## Dihydroorotase, putative (PF3D7_1472900) in Plasmodium falciparum [Q8IKA9]

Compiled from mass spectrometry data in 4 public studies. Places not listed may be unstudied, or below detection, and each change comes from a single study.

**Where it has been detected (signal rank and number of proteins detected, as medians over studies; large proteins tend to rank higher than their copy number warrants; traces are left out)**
- cultured cells; #530 of 3800 (2 studies, 110 to 950)
- gametocytes; #950 of 4300 (1 study)
- asexual blood stage (Plasmodium falciparum with Homo sapiens); #1500 of 5900 (1 study)
- stage V gametocytes; #1300 of 2300 (1 study)

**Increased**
- GID2 knockout vs wild type, in Plasmodium falciparum parasites in cultured human red blood cells, whole cell lysate: 2-fold (n=5)